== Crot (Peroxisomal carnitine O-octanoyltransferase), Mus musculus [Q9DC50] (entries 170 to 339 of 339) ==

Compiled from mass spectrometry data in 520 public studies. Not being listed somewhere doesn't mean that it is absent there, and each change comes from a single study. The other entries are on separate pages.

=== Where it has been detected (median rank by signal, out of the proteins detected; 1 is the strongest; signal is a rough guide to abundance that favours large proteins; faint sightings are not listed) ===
C2C12 cells; no. 3200 of 6100 (2 studies, 2800 to 3600)
neocortex; no. 2900 of 5100 (1 study)
pancreatic epithelial cells; no. 3000 of 5400 (1 study)
pancreatic islets; no. 3800 of 8500 (2 studies, 3500 to 4100)
MutuDC cells; no. 3400 of 6400 (1 study)
Th2 cells; no. 3500 of 7200 (2 studies, 2700 to 4300)
lung adenocarcinoma cells; no. 3100 of 5500 (1 study)
spinal cord macrophages; no. 3900 of 8400 (1 study)
bone marrow pro/pre-B cells; no. 2700 of 4200 (1 study)
bone marrow monocytes; no. 2800 of 4100 (1 study)
CGR8 cells; no. 3300 of 6000 (1 study)
colon; no. 4100 of 8800 (3 studies, 940 to 5400)
Neuro-2a cells; no. 3700 of 7200 (2 studies, 3500 to 3800)
full-grown oocytes; no. 2800 of 4200 (1 study)
late 2-cell embryo; no. 3100 of 5200 (2 studies, 2700 to 3600)
morula; no. 2900 of 4300 (2 studies, 2200 to 3500)
hippocampus; no. 3300 of 5800 (13 studies, middle half 2900 to 3600)
AML cells; no. 3300 of 5600 (1 study)
cortical neurons (Mus musculus with West Nile virus); no. 3100 of 4800 (1 study)
head; no. 3400 of 5800 (1 study)
gastruloids; no. 3100 of 5000 (1 study)
embryonic cerebral cortex; no. 3500 of 6200 (2 studies, 2900 to 4000)
cardiac outflow tract; no. 3500 of 6200 (1 study)
IMG microglial cells; no. 3900 of 7700 (2 studies, 3800 to 4000)
cortical neurons; no. 3400 of 5800 (6 studies, 1200 to 5200)
cortex; no. 3600 of 6700 (1 study)
RAW264.7 cells; no. 3400 of 5700 (2 studies, 3300 to 3500)
aorta; no. 3100 of 4800 (1 study)
nucleus pulposus; no. 3000 of 4300 (1 study)
small cell lung cancer cells; no. 3500 of 5700 (1 study)
mini-oocytes; no. 3600 of 6000 (1 study)
pluripotent stem cells; no. 3900 of 7000 (1 study)
activated B cells; no. 4100 of 7800 (2 studies, 3400 to 4700)
hypothalamus; no. 4000 of 7100 (2 studies, 3800 to 4100)
gonadal white adipocytes; no. 4100 of 7600 (1 study)
left ventricle; no. 3300 of 4900 (3 studies, 2300 to 3300)
large intestine; no. 4100 of 7300 (1 study)
cerebellum; no. 4000 of 6900 (3 studies, 3200 to 4700)
peritoneal macrophages; no. 4000 of 6800 (1 study)
spleen B cells; no. 3700 of 5900 (2 studies, 3500 to 4000)
BV-2 cells; no. 4500 of 8100 (1 study)
midbrain; no. 3600 of 5100 (1 study)
paw skin; no. 4200 of 6900 (2 studies, 3900 to 4500)
neuroblastoma tumor; no. 4800 of 8200 (2 studies, 3000 to 6600)
bone marrow inflammatory monocytes; no. 4400 of 6700 (1 study)
pancreas; no. 4800 of 7900 (1 study)
cultured microglia; no. 4600 of 7000 (1 study)
primary neurons; no. 6100 of 9200 (1 study)

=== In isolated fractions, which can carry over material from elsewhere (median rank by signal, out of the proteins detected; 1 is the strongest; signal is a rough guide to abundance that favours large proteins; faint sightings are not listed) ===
mesothelial cells, membranes; no. 40 of 6000 (1 study)
liver, cytoplasm; no. 360 of 6600 (1 study)
primary hepatocytes, insoluble fraction; no. 220 of 2200 (1 study)
mesothelial cells, cytosol; no. 380 of 4200 (1 study)
kidney, extracted fraction; no. 320 of 2300 (1 study)
liver, mitochondria; no. 280 of 1500 (8 studies, middle half 230 to 370)
kidney, mitochondria; no. 250 of 1100 (2 studies, 93 to 410)
liver, nuclear extract; no. 700 of 6500 (1 study)
liver, membranes; no. 520 of 3500 (1 study)
liver, post-nuclear supernatant; no. 630 of 3800 (1 study)
kidney, nuclear extract; no. 950 of 7200 (1 study)
gastrocnemius muscle, soluble fraction; no. 750 of 4300 (1 study)
primary hepatocytes, culture medium; no. 650 of 2900 (1 study)
bone marrow, membranes; no. 1500 of 8900 (1 study)
liver, extracellular matrix; no. 830 of 2800 (1 study)
heart left ventricle, soluble fraction; no. 1400 of 5500 (1 study)
cerebral cortex, synaptoneurosomes; no. 2200 of 8600 (1 study)
bone marrow, cytoplasm; no. 2200 of 7300 (1 study)

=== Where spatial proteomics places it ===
peroxisome; kidney, liver

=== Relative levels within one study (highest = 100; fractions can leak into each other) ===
kidney mitochondria 100, liver mitochondria 75, heart mitochondria 1, brown adipose tissue mitochondria 1
kidney 100, liver 64, skeletal muscle 58, lung 48, down to cerebellum 41
kidney 100, liver 22, brain 4
kidney 100, thymus 8, spleen 6
kidney 100, liver 24, brain 8
kidney 100, skeletal muscle 28, liver 19, subcutaneous white adipose tissue 7, down to lung 3
dorsal root ganglion 100, sciatic nerve 89, dorsal spinal cord 38, paw skin 36
fractions of 4T1 cells: motile vesicles 100, 2800 g pellet 25, large extracellular vesicles 13, blebbisomes 13, down to small extracellular vesicles 4

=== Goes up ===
3T3-L1 adipocytes differentiated in culture | Lactobacillus reuteri lysate vs untreated, day 8 of differentiation | 2-fold (n=4)
secreted proteins in concentrated culture supernatant of mouse 9091 pancreatic cancer cells | trametinib plus nintedanib (3 days) vs untreated | 4.2-fold (n=3)
secreted proteins in concentrated culture supernatant of mouse 9091 pancreatic cancer cells | trametinib plus nintedanib (7 days) vs untreated | 3.8-fold (n=3)
splenic CD23+ B cells from mice, purified and stimulated in vitro | TLR9 ligand added vs none, in Rock1 knockout B cells stimulated with anti-IgM and anti-CD40 | 1.3-fold (n=4)
mouse Ba/F3 cells expressing FLT3-ITD with the insertion in the juxtamembrane domain | quizartinib (24 h) vs untreated | 1.6-fold (n=4)
blastocysts from C57BL/6J female x PWK/PhJ male mice, cultured in vitro from 8-cell embryos vs full-grown oocytes of C57BL/6J female mice | blastocyst vs full-grown oocyte | 3.1-fold (n=2)
single pre-implantation mouse embryos | mTOR inhibitor (2 days) vs normal E4.5 | 1.7-fold (n=5)
single pre-implantation mouse embryos | mTOR inhibitor (5 days) vs normal E4.5 | 2.9-fold (n=4)
brainstem of 10-day-old mice | Pex2 knockout vs control | 2.3-fold (n=5)
brown adipose tissue of mice | Emc3 knockout vs floxed control | 2.6-fold (n=3)
cultured Kras-driven mouse cancer cells (PMXS vector control line) | 24 h starvation vs untreated | 1.3-fold (n=3)
cecum of adult female C57BL/6J mice | germ-free vs conventional microbiota | 4.1-fold (n=7)
cerebellum of 10-day-old mice | Pex2 knockout vs control | 2-fold (n=5)
corpus callosum of mice | lysolecithin lesion at 7 dpi vs no injection | 1.9-fold (n=4)
corpus callosum of mice | lysolecithin lesion at 14 dpi vs no injection | 1.6-fold (n=5)
astrocytes cultured from postnatal cerebral cortex of C57BL/6J mice | EGF + bFGF vs bFGF alone (10-day culture) | 1.8-fold (n=4)
mouse embryonic stem cell-derived gastruloids | 96 h vs 0 h | 2.8-fold (n=3)
mouse embryonic stem cell-derived gastruloids | 120 h vs 0 h | 1.7-fold (n=3)
neutrophils differentiated from mouse Hoxb8 cells for 4 days vs mouse Hoxb8 cell-derived progenitors, before differentiation | day 4 neutrophils vs day 0 progenitors, control cells | 1.6-fold (n=3)
mini-gut organoids grown from mouse Lgr5+ intestinal stem cells in Matrigel | differentiated enterocyte-like state (Wnt inhibition with IWP-2) vs crypt-like state (Wnt stimulation with CHIR99021) | 2.2-fold (n=3)
mini-gut organoids grown in Matrigel from mouse Lgr5+ intestinal stem cells | differentiated (Wnt inhibition, IWP-2) vs crypt-like (Wnt stimulation, CHIR99021) | 2.2-fold (n=3)
small intestinal organoids from VillinCreER T2 Cdk8 flox/flox Cdk19 knockout mice | 4-OHT-induced Cdk8 deletion (Cdk8/19 knockout) vs ethanol vehicle | 1.5-fold (n=3)
kidney lysosomal fractions of mice | AEP knockout vs wild type | 6.2-fold (n=3)
kidney of C57BL/6J mice | 4 weeks vs 1 week of age | 3.6-fold (n=10)
isolated glomeruli of mice | anti-THSD7A IgG vs control IgG, in wild-type mice | 1.5-fold (n=7)
liver tissue of adult male C57BL/6N mice on a high-fat diet | IMT vs vehicle, both on a high-fat diet | 1.6-fold (n=3)
liver of female Lal-/- (lysosomal acid lipase-deficient) mice | lanifibranor (30 mg/kg, 21 days) vs vehicle | 3.4-fold (n=4)
mouse lung tumor-derived cells expressing Eml4-Alk variant 3 | brigatinib vs DMSO | quantified only in V3 brigatinib (n=4)
mouse MH22a hepatoma cells | tirapazamine-resistant subline (kept in 5 µM tirapazamine) vs parental line | 1.4-fold (n=3)
MutuDC dendritic cell line from mouse | CpG vs mock | 2.2-fold (n=3)
oocytes isolated from mouse ovaries | postnatal day 21 vs day 15 | 1.6-fold (n=6)
pancreas of mice | cerulein-induced acute pancreatitis vs sham | 1.7-fold (n=6)
neural retina of mice | AdipoR1 knockout vs wild type | 1.6-fold (n=6)
sorted male germ cells from mouse testis | round spermatids vs late diplotene spermatocytes | 2.2-fold (n=3)
flow-sorted splenic CD4+ T cells from Plasmodium chabaudi-infected mice at day 6 of infection | activated (CD11a-positive) vs control (CD11a-negative) CD4+ T cells, in wild-type mice | 1.5-fold (n=3)
testes of adult mice | Mov10l1 conditional knockout vs littermate control | 1.9-fold (n=5)

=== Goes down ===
primary B cells from mouse lymph nodes, activated in culture | LPS + IL-4 stimulation vs naive | 2.6-fold (n=3)
primary B cells from mouse lymph nodes | activated vs naive | 1.8-fold (n=3)
CD19+ B cells sorted from lymph nodes of adult C57BL/6 mice | LPS and IL-4 (24 h) vs naive | 3.2-fold (n=3)
B cells purified from lymph nodes of adult C57BL/6 mice | anti-CD40 (40 h) vs naive | 3.2-fold (n=3)
B cells purified from lymph nodes of adult C57BL/6 mice | anti-CD40 + IL-4 (40 h) vs naive | 2.6-fold (n=3)
B cells purified from lymph nodes of adult C57BL/6 mice | anti-IgM (40 h) vs naive | 2.4-fold (n=3)
B cells purified from lymph nodes of adult C57BL/6 mice | anti-IgM + anti-CD40 (40 h) vs naive | 2.7-fold (n=3); this study has 2 more such comparisons
single pre-implantation mouse embryos | L-carnitine vs none, both under mTOR inhibitor for 2 days | 1.6-fold (n=5)
primary CD4+ T cells from mice transduced with an empty vector | CD3/CD28 activation for 48 h vs non-stimulated, empty vector | 1.7-fold (n=4)
CD8+ T cells from wild-type mice | CD3/CD28 stimulation for 48 h vs not stimulated, Foxk1 knockout | 2.3-fold (n=4)
mouse embryonic fibroblasts and early iPSC colonies during reprogramming with Yamanaka factors | CYLD-deficient vs wild-type, day 4 of reprogramming | 1.6-fold (n=3)
mouse E14Tg2a embryonic stem cells | 2iL to serum/LIF for 1 day vs 2iL | 1.8-fold (n=3)
mouse E14Tg2a embryonic stem cells | 2iL to serum/LIF for 7 days vs 2iL | 1.5-fold (n=3)
gastrocnemius muscle of adult male mice | COX10 knockout vs wild type | 4-fold (n=3)
mouse Hepa1-6 hepatoma cells | 6-AN/Cys@ZIF-8 (24 h) vs untreated | 1.9-fold (n=4)
conditioned medium (secretome) of cultured wild-type mouse hepatocytes | TGFB1 vs untreated, in wild-type hepatocytes | 2.1-fold (n=4)
kidney of adult mice | unilateral ureteral obstruction vs sham operation | 6.1-fold (n=5)
kidney of adult mice | high-fat diet vs standard diet, in wild-type mice | 2-fold (n=4)
mouse kidney medullary (KM) cells | ethanol vs untreated, in Bbs4 knockout cells | 2.2-fold (n=3)
whole lenses of postnatal day 1 C57BL/6J mice vs whole lenses of embryonic day 15.5 C57BL/6J mice | postnatal day 1 vs embryonic day 15.5, wild type | 1.4-fold (n=3)
leukemia stem cell-enriched GFP+Kit+ bone marrow cells from mice transplanted with LSK cells transduced with an oncogene | AML1-ETO-driven vs MLL-AF9-driven leukemia | 1.9-fold (n=4)
liver of C57BL/6N-background mice | Apc/Smad4 intestinal cancer cachexia vs wild-type littermates, females | 2.2-fold (n=2)
liver of C57BL/6N-background mice | Apc/Smad4 intestinal cancer cachexia vs wild-type littermates, males | 1.6-fold (n=2)
liver of BALB/c nude mice | SEKI melanoma xenograft cachexia vs tumour-free controls, females | 2.1-fold (n=2)
liver of BALB/c nude mice | SEKI melanoma xenograft cachexia vs tumour-free controls, males | 1.5-fold (n=2)
liver of mice fed a choline-deficient, L-amino acid-defined, high-fat diet | CGI-58 ASO vs control ASO, both on CDAHFD | 1.5-fold (n=6)
liver of LAP-tTA/tetO-MYC mice | MYC-driven hepatocellular carcinoma (MYC on) vs normal liver (MYC off) | 2.7-fold (n=9)
liver of C57BL/6J mice | 4 weeks vs 1 week of age | 1.8-fold (n=10)
livers of adult female mice after 24 h fasting | hepatocyte Tsc1 knockout with RagA GTP vs wild type | 1.6-fold (n=4)
cytoplasmic fraction of livers from 3-month-old C57BL/6 mice | hepatocyte-specific Atg7 knockout vs control | 2.4-fold
liver of mice | long-acting glucagon analogue vs vehicle, chow diet | 1.8-fold (n=4)
quiescent primary lung fibroblasts from mice, grown to confluence in culture | 450 mOsm/l medium vs 350 mOsm/l control, both at 37 °C | 1.3-fold (n=2)
mouse NIH-3T3 fibroblasts | valinomycin vs vehicle | 1.6-fold (n=3)
mouse NIH/3T3 fibroblasts | cycloheximide vs control | 1.6-fold (n=4)
oocytes isolated from mouse ovaries | postnatal day 5 vs day 2 | 3.9-fold (n=6)
oocytes isolated from mouse ovaries | postnatal day 15 vs day 10 | 1.6-fold (n=6)
primary hepatocytes isolated from liver of adult male C57BL/6NTac mice and 2D-cultured vs liver of adult male C57BL/6NTac mice | 24 h 2D culture of primary hepatocytes vs whole liver | 3.8-fold (n=8)
tears of adult female mice | corneal abrasion (18 h) vs basal, in Pax6+/+ mice | 1.5-fold (n=5)

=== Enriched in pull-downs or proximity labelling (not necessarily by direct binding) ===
anti-FLAG pull-downs from cultured mouse primary neurons | FLAG-Egr1-uORF pull-down vs NIF control pull-down, without cLTP | 9.1-fold (n=3)
anti-FLAG pull-downs from cultured mouse primary neurons | FLAG-Egr1-uORF pull-down vs NIF control pull-down, with 1 h cLTP | 8.9-fold (n=3)

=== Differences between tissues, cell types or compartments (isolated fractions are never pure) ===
extracellular vesicles from mouse 4T1 breast cancer cells | MoVes vs small EVs | 26-fold higher (n=3)
extracellular vesicles from mouse 4T1 breast cancer cells | MoVes vs large EVs | 6.5-fold higher (n=3)
Mus musculus | brain capillary fraction vs whole brain lysate | 1.9-fold lower (n=4)
Mus musculus | GFP-positive interneurons vs GFP-negative cells, both sham | 1.9-fold lower (n=6)
Mus musculus | dorsal spinal cord vs dorsal root ganglia | 2.6-fold lower (n=6)
FACS-sorted cells from mouse embryonic stem cell-derived gastruloids | GFP-positive vs reporter-negative cells | 1.7-fold higher (n=3)
Mus musculus | hippocampus vs cerebral cortex | 1.5-fold higher (n=16)
Mus musculus | kidney vs brain | 26-fold higher (n=2)
Mus musculus | kidney vs brain | 12-fold higher (n=2)
Mus musculus | Lgr5-high cells vs Lgr5-low cells | 1.7-fold lower (n=12)
Mus musculus mitochondria | liver vs heart | 64-fold higher (n=5)
Mus musculus | liver vs kidney | 1.5-fold lower (n=4)
Mus musculus | liver vs brain | 6-fold higher (n=2)
Mus musculus | liver vs brain | 3-fold higher (n=2)
Mus musculus membranes | lung vs liver | quantified only in Liver untreated (n=3)
Mus musculus nuclear extract | lung vs liver, ZT7 | 9.5-fold lower (n=3)
Mus musculus nuclear extract | lung vs liver, ZT10 | 19-fold lower (n=3)
Mus musculus | pDC vs cDC1 | 2.1-fold higher (n=4)
Mus musculus | epithelial cell-enriched fraction vs whole jejunum tissue | 1.6-fold higher (n=9)